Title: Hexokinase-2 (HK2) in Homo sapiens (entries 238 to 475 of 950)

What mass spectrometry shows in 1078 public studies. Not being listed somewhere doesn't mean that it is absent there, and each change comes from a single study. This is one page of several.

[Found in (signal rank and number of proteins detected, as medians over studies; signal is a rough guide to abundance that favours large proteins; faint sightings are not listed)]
OVCAR-3 cells [#1400 of 8700 (2 studies, 1100 to 1800)]
BJ-5ta cells [#1200 of 6400 (1 study)]
H4 neuroglioma cells [#900 of 3500 (1 study)]
Caco-2 cells (Homo sapiens with Severe acute respiratory syndrome coronavirus 2) [#1100 of 5100 (4 studies, 640 to 1800)]
NALM-6 cells [#1400 of 8100 (1 study)]
myospheres [#760 of 2500 (1 study)]
iPSC-derived midbrain progenitor cells [#1300 of 6700 (1 study)]
UPMM3 cells [#870 of 3200 (1 study)]
IMR-32 cells [#870 of 3200 (1 study)]
Flp-In T-REx 293 cells [#1400 of 8300 (1 study)]
RCC4 cells [#1200 of 6300 (1 study)]
bronchial epithelial cells (Homo sapiens with Severe acute respiratory syndrome-related coronavirus) [#1100 of 5400 (1 study)]
451Lu cells [#970 of 4000 (1 study)]
HFFF-TERT fibroblasts (Homo sapiens with human cytomegalovirus) [#1200 of 5800 (1 study)]
trophectoderm-like cells [#1500 of 8600 (1 study)]
92-1 cells [#850 of 2900 (1 study)]
Ewing sarcoma xenograft tumors (Homo sapiens with Mus musculus) [#1200 of 5600 (1 study)]
metastatic pancreatic ductal adenocarcinoma tumor [#1300 of 7000 (1 study)]
Hs 578T cells [#1200 of 5600 (2 studies, 860 to 1500)]
tumor [#1300 of 6200 (1 study)]
epithelial cells [#850 of 2900 (1 study)]
macrophages [#970 of 3600 (2 studies, 920 to 1000)]
MOLM-13 cells [#1100 of 4800 (4 studies, 780 to 1700)]
SK-N-BE(2) cells (Homo sapiens with Human alphaherpesvirus 3) [#1200 of 5600 (1 study)]
Ishikawa cells [#1200 of 5400 (2 studies, 1100 to 1300)]
SCaBER cells [#1200 of 5400 (1 study)]
brain organoids (Homo sapiens with Oropouche virus) [#1200 of 5200 (1 study)]
fibroblasts (Homo sapiens with Human betaherpesvirus 5) [#1400 of 6900 (1 study)]
OCI-AML3 cells [#1100 of 4300 (3 studies, 690 to 1200)]
pluripotent stem cells [#1200 of 5600 (1 study)]
BPH1 cells [#660 of 1600 (1 study)]
HUVEC-CS cells [#1300 of 5900 (1 study)]
QH cells [#1000 of 3500 (1 study)]
cerebral organoids [#1300 of 5700 (8 studies, middle half 1100 to 1600)]
MKN cells [#790 of 2200 (1 study)]
HFF cells infected with parasites (Toxoplasma gondii with Homo sapiens) [#1100 of 4000 (1 study)]
imBMEP-A cells [#1000 of 3500 (1 study)]
proximal colon [#670 of 1600 (1 study)]
endometrial organoids [#550 of 1100 (1 study)]
LM3 cells [#1200 of 5300 (1 study)]
LUHMES cells [#1200 of 4700 (2 studies, 1100 to 1200)]
iPSC-derived cardiomyocyte differentiation culture [#1100 of 4400 (1 study)]
neural stem cells [#1600 of 8400 (2 studies, 1300 to 1800)]
Patu-T cells [#910 of 2800 (1 study)]
colorectal tumor [#1100 of 4000 (5 studies, 860 to 1900)]
NCM460 cells [#640 of 1300 (1 study)]
THP-1 cells [#1300 of 5900 (13 studies, middle half 1100 to 1900)]
LPS141 cells [#1400 of 6600 (1 study)]
colorectal cancer organoids [#1400 of 6200 (3 studies, 520 to 2100)]
THP-1 macrophages [#1200 of 4800 (8 studies, middle half 840 to 1600)]
CD8+ T cells [#960 of 2900 (1 study)]
Caco-2 cells [#1200 of 4900 (6 studies, 490 to 1600)]
SiHa cells (Homo sapiens with Human papillomavirus type 16) [#1100 of 3900 (1 study)]
bronchial epithelial cells [#1100 of 3600 (2 studies, 950 to 1200)]
Ramos cells [#1200 of 4500 (5 studies, 690 to 1400)]
MNT-1 cells [#1400 of 5800 (2 studies, 730 to 2000)]
RD cells [#1600 of 7700 (2 studies, 1100 to 2100)]
colorectal adenoma [#1300 of 5200 (2 studies, 1200 to 1400)]
activated CD4+ T cells [#1100 of 3400 (1 study)]
A549-ACE2 cells [#1300 of 5100 (1 study)]
SK-N-BE(2) cells [#1500 of 6600 (2 studies, 1200 to 1700)]
sonicate fluid [#950 of 2700 (1 study)]
trophoblast stem cells [#1300 of 5200 (2 studies, 570 to 2100)]
esophagus [#1100 of 3800 (4 studies, 700 to 2200)]
NCI-H292 cells [#1400 of 6000 (1 study)]
trophectoderm stem cells [#1000 of 3000 (1 study)]
SF188 cells [#960 of 2800 (1 study)]
A549-ACE2 cells (Homo sapiens with Severe acute respiratory syndrome coronavirus 2) [#1300 of 5200 (1 study)]
Huh7 cells [#1600 of 7200 (11 studies, middle half 1000 to 2300)]
LX-2 cells [#1600 of 7300 (2 studies, 1300 to 1800)]
placenta [#740 of 1600 (1 study)]
A431/CCKBR cells [#1100 of 3500 (1 study)]
glioblastoma cells [#1500 of 6400 (5 studies, 960 to 4100)]
SW1710 cells [#950 of 2500 (1 study)]
OMM2.3 cells [#1100 of 3300 (1 study)]
pancreatic tumor [#1700 of 7600 (3 studies, 1400 to 2000)]
MCF10A cells [#1400 of 5600 (9 studies, middle half 1100 to 1500)]
microglia [#1600 of 7200 (1 study)]
HFF-1 cells (Homo sapiens with Monkeypox virus) [#1000 of 3000 (1 study)]
A431 cells [#1700 of 7900 (3 studies, 1100 to 2100)]
Ewing sarcoma cells [#1600 of 7300 (1 study)]
RD cells (Homo sapiens with Enterovirus A71) [#970 of 2600 (1 study)]
SK-HEP-1 cells [#1200 of 3600 (1 study)]
synovial membrane [#1600 of 7000 (1 study)]
B-ALL cells [#820 of 1800 (1 study)]
CHME3 cells [#1200 of 3800 (1 study)]
DLD-1 cells [#1300 of 4600 (7 studies, 500 to 2400)]
dermal microvascular endothelial cells [#1600 of 6700 (2 studies, 1000 to 2100)]
LNCaP cells [#1500 of 6000 (7 studies, 970 to 2000)]
giant cell tumor of bone cells [#1600 of 7000 (1 study)]
monocyte-derived macrophages [#1200 of 3900 (10 studies, middle half 570 to 1500)]
liver metastasis [#1600 of 7000 (1 study)]
heart left ventricle [#1400 of 5300 (2 studies, 1300 to 1500)]
Merkel cell carcinoma xenograft tumor (Homo sapiens with Mus musculus) [#2000 of 11000 (1 study)]
lung [#1700 of 7300 (4 studies, 920 to 2800)]
skin organoid epidermis [#1700 of 7100 (1 study)]
dental pulp stem cells [#1300 of 4400 (1 study)]
MDA-MB-435 cells [#890 of 2000 (1 study)]
rectal cancer [#1300 of 4000 (1 study)]
UPMM2 cells [#1100 of 3000 (1 study)]
T cells [#1300 of 4200 (6 studies, 430 to 2200)]
HFF-1 cells (Homo sapiens with Human betaherpesvirus 5) [#1400 of 5100 (1 study)]
thyroid [#910 of 2100 (2 studies, 840 to 970)]
HEK293T cells (Homo sapiens with Severe acute respiratory syndrome coronavirus 2) [#1400 of 5200 (1 study)]
iPSC-derived microglia [#1600 of 6500 (3 studies, 500 to 1800)]
MO3.13 cells [#990 of 2400 (2 studies, 850 to 1100)]
SW480 cells [#1600 of 6700 (8 studies, middle half 1100 to 2200)]
exocrine pancreas parenchyma [#1600 of 5900 (1 study)]
HEK293T cells [#1500 of 5500 (42 studies, middle half 1000 to 1800)]
ovarian carcinoma [#1400 of 4400 (1 study)]
dermal fibroblasts [#1500 of 5700 (9 studies, middle half 1100 to 1900)]
U251 cells [#1700 of 6600 (2 studies, 1100 to 2300)]
HEK293 cells [#1600 of 6200 (40 studies, middle half 1400 to 2200)]
TIG-3 cells [#1700 of 6700 (1 study)]
HT-1080 cells [#1500 of 5000 (5 studies, 500 to 2200)]
HaCaT cells [#1900 of 8400 (3 studies, 790 to 2500)]
KMS-34 cells [#1400 of 4700 (1 study)]
melanoma [#1800 of 7300 (3 studies, 1100 to 2000)]
lentoid bodies [#1900 of 8700 (1 study)]
cardiac microtissue [#1200 of 3300 (1 study)]
AsPC-1 cells [#1500 of 5300 (2 studies, 1400 to 1600)]
colon [#1400 of 4400 (7 studies, 690 to 2600)]
pancreatic stroma [#1500 of 5300 (1 study)]
iPSC-derived cardiomyocytes [#1600 of 6000 (7 studies, 920 to 2700)]
BT40 cells [#1400 of 4600 (1 study)]
mesangial cells [#1700 of 6800 (1 study)]
AML cells [#1600 of 5800 (4 studies, 1300 to 2900)]
neural progenitor cells [#1700 of 6500 (4 studies, 660 to 3200)]
KGN cells [#1300 of 4100 (3 studies, 570 to 1800)]
DKFZ-BT66 cells [#1600 of 5700 (1 study)]
RT-112 cells [#1100 of 2600 (2 studies, 520 to 1600)]
meibomian gland carcinoma cells [#1300 of 3800 (1 study)]
Flp-In 293 cells [#1800 of 7700 (1 study)]
EGI-1 cells [#1600 of 5800 (1 study)]
Jurkat cells [#1700 of 6300 (16 studies, middle half 1200 to 2200)]
OE19 cells [#1200 of 3200 (1 study)]
Hs 766T cells [#1100 of 2700 (1 study)]
pancreatic cancer cells [#1700 of 6300 (3 studies, 1100 to 2700)]
peripheral blood AML blasts [#1600 of 5500 (1 study)]
THP-1 cells (Homo sapiens with Semliki Forest virus) [#1500 of 4900 (1 study)]
endothelial cells [#1400 of 4300 (1 study)]
neural stem cell spheroids [#1100 of 2600 (1 study)]
cardiac organoids [#1600 of 5200 (2 studies, 1100 to 2000)]
telencephalic organoids [#1700 of 5900 (1 study)]
U2OS cells [#1700 of 6400 (15 studies, middle half 1500 to 2300)]
BeWo b30 cells [#1400 of 4000 (1 study)]
iPSC-derived neurons [#1900 of 7500 (4 studies, 1100 to 4600)]
NCH82 cells [#1100 of 2600 (1 study)]
MCF-7 cells [#1800 of 6400 (20 studies, middle half 1200 to 2800)]
HEL cells [#1600 of 5500 (1 study)]
AC16 cells [#1800 of 6500 (2 studies, 1700 to 1800)]
Tig120 fibroblasts [#1300 of 3500 (1 study)]
iPSC-derived retinal pigment epithelium [#1900 of 7600 (1 study)]
RERF-LC-KJ cells [#1300 of 3300 (1 study)]
NCI-H23 cells [#1600 of 5400 (2 studies, 1000 to 2300)]
SupT1 cells [#1100 of 2300 (1 study)]
SW1463 cells [#2100 of 8600 (1 study)]
bone marrow mesenchymal stromal cells [#1500 of 4800 (2 studies, 1100 to 1900)]
HPDE cells [#1100 of 2500 (1 study)]
IGROV1 cells [#1600 of 5200 (1 study)]
Capan-2 cells [#1600 of 4900 (1 study)]
skin-derived mast cells [#1400 of 4100 (1 study)]
HPNE cells [#1600 of 4900 (1 study)]
prostate [#1100 of 2500 (1 study)]
pancreatic duct-like organoids [#1600 of 5200 (2 studies, 1300 to 1900)]
MKN45 cells [#1100 of 2400 (1 study)]
Huh7 cells (Homo sapiens with Severe acute respiratory syndrome coronavirus 2) [#1700 of 5900 (2 studies, 850 to 2600)]
skin [#1300 of 3400 (5 studies, 520 to 3500)]
HBLAK cells [#1100 of 2400 (1 study)]
visceral adipose tissue [#1100 of 2400 (2 studies)]
cholangiocytes [#2000 of 7500 (1 study)]
ovarian tumor [#2000 of 7300 (3 studies, 1700 to 2200)]
synovial fibroblasts [#1800 of 6000 (1 study)]
heart [#1400 of 3600 (4 studies, 440 to 2700)]
22Rv1 cells [#1700 of 5600 (6 studies, 1000 to 3000)]
neutrophils [#1300 of 3100 (4 studies, 1200 to 2000)]
VL-17A cells [#1800 of 6100 (1 study)]
BJ fibroblasts [#1200 of 2500 (1 study)]
CD34+ hematopoietic stem/progenitor cells [#1900 of 7000 (1 study)]
lung adenocarcinoma cells [#2000 of 7100 (2 studies, 860 to 3000)]
H1792 cells [#1200 of 2900 (1 study)]
WPMY-1 cells [#1300 of 3100 (1 study)]
NCI-H2030 cells [#1700 of 5600 (2 studies, 1400 to 2100)]
gingival fibroblasts (Homo sapiens with Human alphaherpesvirus 1) [#1700 of 5200 (1 study)]
AC16 cells (Homo sapiens with Severe acute respiratory syndrome coronavirus 2) [#1500 of 4400 (1 study)]
patient-derived tumoroids [#1900 of 6600 (1 study)]
OMM2.5 cells [#1400 of 3400 (1 study)]
SK-MEL-239 cells [#1600 of 4700 (1 study)]
RPE1 cells [#1300 of 3000 (5 studies, 730 to 1700)]
colon organoids [#1400 of 3300 (3 studies, 1000 to 1500)]
ventricular zone [#1200 of 2600 (1 study)]
pancreatic β-like cell spheroids [#1200 of 2400 (1 study)]
HCT116 cells [#1800 of 5700 (28 studies, middle half 1300 to 2200)]
acute myeloid leukemia cells [#1600 of 4300 (1 study)]
myocardium [#1900 of 6000 (1 study)]
H1299 cells [#2100 of 7500 (2 studies, 1900 to 2300)]
Huh1 cells [#1800 of 5900 (2 studies, 700 to 3000)]
Huh7 xenograft tumor (Homo sapiens with Mus musculus) [#1600 of 4400 (1 study)]
circulating osteoprogenitor cells [#1300 of 2900 (1 study)]
peripheral blood leukemia cells [#1800 of 5600 (3 studies, 1700 to 2600)]
bile duct [#1600 of 4600 (1 study)]
HMy2.C1R cells [#2100 of 7700 (1 study)]
stratum corneum [#1400 of 3500 (1 study)]
NCI-H838 cells [#1400 of 3100 (1 study)]
LNCaP AI cells [#2000 of 6700 (1 study)]
WaGa cells (Homo sapiens with Merkel cell polyomavirus) [#1600 of 4200 (1 study)]
T24 cells [#1600 of 4400 (4 studies, 780 to 2700)]
medulloblastoma tumor [#2200 of 8300 (1 study)]
breast [#1900 of 5900 (3 studies, 970 to 2800)]
MM.1S cells [#1900 of 5900 (7 studies, 1200 to 3700)]
oral squamous cell carcinoma [#1700 of 4600 (1 study)]
CuFi-5 cells [#1500 of 3700 (1 study)]
valve interstitial cells [#2200 of 7600 (1 study)]
oral squamous cell carcinoma tissue [#1000 of 1700 (1 study)]
transplanted colon organoids [#1700 of 4700 (1 study)]
A2780 cells [#2200 of 7300 (3 studies, 2200 to 2400)]
monocytes [#1400 of 3000 (3 studies, 480 to 1600)]
pancreatic ductal adenocarcinoma cells [#970 of 1400 (1 study)]
H460 cells [#1800 of 4800 (2 studies, 1700 to 1900)]
ACH-3P cells [#1300 of 2600 (1 study)]
pelvis bone marrow [#1900 of 5500 (1 study)]
3D bone model [#1500 of 3300 (1 study)]
MCF7 and T47D cells [#2200 of 7400 (1 study)]
lung tumor [#1800 of 4700 (5 studies, 1500 to 2200)]
DAOY cells [#2000 of 5900 (2 studies, 1700 to 2300)]
OVSAHO cells [#1800 of 5000 (1 study)]
brain endothelial cells [#2400 of 8500 (1 study)]
NLF cells [#1600 of 3600 (1 study)]
skin fibroblasts [#1800 of 4500 (5 studies, 900 to 4400)]
induced hepatocytes [#2000 of 5900 (1 study)]
CFPAC-1 cells [#1300 of 2300 (1 study)]
keratinocytes [#1700 of 4100 (4 studies, 1000 to 2200)]
hematopoietic stem cells [#1600 of 3500 (1 study)]
H292 cells [#1100 of 1700 (1 study)]
articular chondrocytes [#2300 of 7200 (1 study)]
hepatocyte-like cells [#1500 of 3300 (1 study)]
vertebra [#2000 of 5700 (1 study)]
triple-negative breast cancer cells [#1300 of 2300 (1 study)]